Title: Salmo salar LOC106613935 (Kininogen-1)

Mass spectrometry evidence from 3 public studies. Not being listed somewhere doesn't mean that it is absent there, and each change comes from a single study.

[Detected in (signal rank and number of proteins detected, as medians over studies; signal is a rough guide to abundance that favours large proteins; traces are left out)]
- blood serum  no. 170 of 440 (1 study)
- blood plasma  no. 200 of 370 (1 study)
- medulla oblongata  no. 4000 of 9100 (1 study)
- pituitary gland  no. 4500 of 9400 (1 study)